Os06g0617800 (Ribose-phosphate pyrophosphokinase 2, chloroplastic), Oryza sativa

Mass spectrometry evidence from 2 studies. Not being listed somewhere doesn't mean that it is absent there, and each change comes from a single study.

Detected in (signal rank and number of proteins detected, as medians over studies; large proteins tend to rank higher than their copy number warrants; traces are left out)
- leaf (Oryza sativa with Magnaporthe oryzae)  no. 1300 of 2300 (1 study)
- leaf  no. 2200 of 5400 (2 studies, 1400 to 3100)
- seed  no. 2800 of 6000 (1 study)